K12H4.3 (Ribosome biogenesis protein BRX1 homolog), Caenorhabditis elegans

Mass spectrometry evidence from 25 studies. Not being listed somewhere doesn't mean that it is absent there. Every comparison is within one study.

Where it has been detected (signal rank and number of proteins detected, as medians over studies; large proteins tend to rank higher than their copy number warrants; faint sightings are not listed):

gonad  rank 340 of 2500 (1 study)
young adult  rank 730 of 4900 (3 studies, 620 to 1100)
whole animal  rank 1200 of 5000 (3 studies, 780 to 1700)
L4 larva  rank 1200 of 3800 (2 studies, 1100 to 1200)
whole body  rank 1500 of 5200 (6 studies, 820 to 3200)
whole organism  rank 1900 of 4100 (6 studies, 1500 to 2400)
adult worm  rank 1300 of 1900 (1 study)
larva  rank 2000 of 3300 (1 study)
gravid adult  rank 2100 of 3400 (1 study)

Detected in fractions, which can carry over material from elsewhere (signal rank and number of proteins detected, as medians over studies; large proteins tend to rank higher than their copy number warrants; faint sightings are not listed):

L4 larva, mitochondria  rank 880 of 5900 (1 study)

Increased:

adult day 10 vs adult day 5, in single whole adult Caenorhabditis elegans worms: 1.5× (n=10)
L3 larvae (exiting dauer) vs dauer larvae, in whole daf-2(e1370) mutant Caenorhabditis elegans larvae: quantified only in L3 larva (n=3)
added Sip1 vs no added chaperone, in soluble fraction of lysate from non-synchronized hsp-17 deletion Caenorhabditis elegans heated at 37 °C: 1.6× (n=4)
added Hsp16.2 vs no added chaperone, in insoluble fraction of lysate from non-synchronized hsp-17 deletion Caenorhabditis elegans heated at 37 °C: 9.5× (n=4)
ncl-1 RNAi vs control RNAi at adult day 2, in whole adult Caenorhabditis elegans worms fed E. coli HT115: 1.9× (n=5)
ncl-1 RNAi vs control RNAi at adult day 6, in whole adult Caenorhabditis elegans worms fed E. coli HT115: 2.5× (n=5)
ncl-1 RNAi vs control RNAi at adult day 12, in whole adult Caenorhabditis elegans worms fed E. coli HT115: 3.1× (n=5)

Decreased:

GCN1 mutant vs wild type, young, in polysome fraction of Caenorhabditis elegans: 2.2× (n=3)
daf-2(e1370) vs wild type, both at day 15 of adulthood, in whole adult C. elegans worms: 3.8× (n=4)
adult day 12 vs adult day 2, both control RNAi, in whole adult Caenorhabditis elegans worms fed E. coli HT115: 1.8× (n=5)

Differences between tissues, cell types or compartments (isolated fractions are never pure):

gonad vs intestine, single-worm tissue, in Caenorhabditis elegans: 26× higher (n=6)
gonad vs intestine, tissue pooled from five worms, in Caenorhabditis elegans: 3.5× higher (n=4)
gonad vs intestine, in Caenorhabditis elegans: 13× higher (n=3)